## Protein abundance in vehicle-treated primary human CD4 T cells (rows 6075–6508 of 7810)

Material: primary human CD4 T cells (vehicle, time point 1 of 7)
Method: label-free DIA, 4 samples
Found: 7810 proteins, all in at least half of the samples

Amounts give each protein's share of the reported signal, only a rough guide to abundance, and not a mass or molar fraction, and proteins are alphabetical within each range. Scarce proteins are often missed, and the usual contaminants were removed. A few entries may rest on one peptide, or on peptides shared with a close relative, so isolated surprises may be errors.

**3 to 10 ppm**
ABAT
ABHD17B
ABL1
ABRAXAS1
ACP5
ADAM17
ADAM8
AFMID
AKAP1
ALKBH6
ALPK3
ANKMY2
ANKS1A
ANXA3
APPL2
ARAP3
ARG2
ARHGAP10
ARID4A
ARL1
ARLN
ARPC1A
ASB3
ASXL1
ATAD5
B3GLCT
B3GNT2
BICRA
BIN3
BIRC2
BLTP3A
BLTP3B
BMI1
BMP2K
BRCA1
BRD9
BSDC1
BTD
BTN3A1
BUB1B
C1orf43
C2orf69
C2orf76
C6orf47
CA2
CABIN1
CABLES2
CAMSAP1
CASC3
CCDC18
CCDC28A
CCDC50
CCDC82
CCDC91
CD109
CD40
CDCP1
CDKN1B
CENPL
CENPQ
CENPT
CEP350
CEP76
CEP78
CFAP410
CHCHD7
CHD6
CHM
CHTF8
CINP
CKB
CLCC1
CLCN7
CLIC4
CLK1
CLK2
COQ4
CPNE2
CRACR2A
CRADD
CROCC
CRYBG3
CSF1
CSNK1E
DCAF16
DDA1
DENND6A
DHTKD1
DHX40
DMTN
DNAJB14
DNAJC16
DNAJC24
DNAJC30
DNASE1L1
DNPH1
DPH6
EFCAB14
EGR2
EHHADH
EIF5A2
ELF2
ELF4
ELK3
EMC8
EPC1
EPM2AIP1
ERCC1
EYA3
FAM120C
FAM133B
FAM241B
FAM86C2P
FBXL20
FBXL6
FBXO30
FBXO42
FBXO5
FCGRT
FEM1B
FHIT
FIG4
FITM2
FOSL2
FPGT
FRA10AC1
FSAF1
FSD1
FURIN
GAB2
GALNT11
GANC
GARIN3
GATAD1
GDAP2
GDPGP1
GEN1
GID4
GNB4
GNGT2
GPATCH1
GPR15
GRAMD4
GTF3C6
GTSE1
HACD4
HAUS7
HELZ2
HERPUD2
HIVEP1
HLA-DMB
HLCS
HOXB4
HPS3
HPS5
HSCB
HYI
ICE2
ICMT
IFNAR2
ILRUN
INTS12
IRAG2
IRAK1
IRF7
IRF8
JMJD7
JOSD1
KANSL3
KBTBD4
KCNA3
KCNAB1
KDM4B
KDM4C
KDM5B
KIDINS220
KIF20A
KIF20B
KIF3B
KIF5C
KLF16
KLHL18
KLHL6
L3MBTL2
LEPROTL1
LIG4
LIX1L
LRRC14
LRRC42
LRRC45
LZTR1
MAF1
MAP3K8
MAPKBP1
MBD4
MBIP
MDM4
MED6
MFHAS1
MFNG
MGA
MICU2
MIER3
MKNK1
MLST8
MLYCD
MMGT1
MOB1A
MOCS3
MON1A
MRPL33
MRPS12
MRPS24
MT1F
MTERF4
MTMR2
MUS81
MYO19
NAA16
NAA38
NADK
NANP
NBR1
NDEL1
NDUFAF1
NEIL2
NEO1
NFKBIA
NFXL1
NHLRC3
NIN
NOL12
NOMO1
NSRP1
NTHL1
NUDT9
NUS1
ODF2
OFD1
OLAH
ORMDL3
P2RY10
P2RY8
PABIR1
PAGR1
PAIP2
PAN2
PANX1
PATZ1
PBX2
PDE4DIP
PEDS1
PET100
PGS1
PHACTR4
PHAF1
PHF12
PHLDA1
PIDD1
PIM1
PIR
PITPNM2
PKNOX1
PLAUR
PLEKHG2
PLXNC1
PMS1
POLE3
POLL
POLR2L
POLR3D
PPDPF
PPIP5K1
PPM1D
PPP1R35
PPP2R3C
PPT2
PRDM2
PRICKLE3
PRMT6
PRR12
PRR14
PSTPIP2
PTAR1
PTCD1
PTPN12
R3HCC1
RAB11FIP4
RAB3IP
RASSF1
RBM45
RDH14
RESF1
REST
REXO4
RFX7
RGS1
RNASEH1
RNF123
RPL22L1
RPUSD4
RRAGC
RRP36
RTTN
RUFY3
SARAF
SCAP
SCML2
SCO2
SDE2
SDF4
SELENOH
SELENOO
SEMA4C
SENP6
SEPTIN3
SETDB1
SGF29
SIAE
SIMC1
SIRT6
SKA1
SLC12A4
SLC25A17
SLC25A28
SLC25A29
SLC25A52/SLC25A51
SLC35F2
SLC43A1
SLC5A3
SLC5A6
SMIM12
SNX11
SPATS2
SPDL1
SPG11
SPICE1
SPINDOC
SPPL2B
SPRYD3
SPRYD7
SSH2
STAP2
STARD3
STARD4
STK11
STXBP1
SUSD6
TAF1B
TAX1BP1
TBC1D20
TBC1D22B
TCF19
TCF25
TDRD7
TEFM
TFB1M
TFB2M
TFEB
TIFA
TLK2
TMCO4
TMED3
TMEM14C
TMEM154
TMEM230
TMEM70
TMEM94
TNFRSF25
TRAV13-1
TRIM3
TRIM32
TRIM59
TRMT61B
TRMU
TRNAU1AP
TSC22D3
TSEN2
TSR3
TTF1
TTF2
TUBG1
TUBGCP5
TXN2
TYW3
UBALD2
UBE2Q2
UBOX5
UNC50
UPF3A
URGCP
USP1
USP13
USP36
USP38
UTP11
VANGL1
VCF1
VGLL4
VPS72
WDCP
WDR41
WDSUB1
WHR1
WWC3
XPNPEP3
YDJC
YIF1A
YIPF2
YJU2B
ZBED1
ZBTB11
ZBTB4
ZBTB43
ZBTB45
ZC2HC1A
ZCCHC3
ZCCHC4
ZCRB1
ZFP90
ZKSCAN4
ZKSCAN8
ZMYM4
ZNF280C
ZNF280D
ZNF335
ZNF407
ZNF451
ZNF48
ZNF574
ZNF579
ZNF580
ZNF644
ZRSR2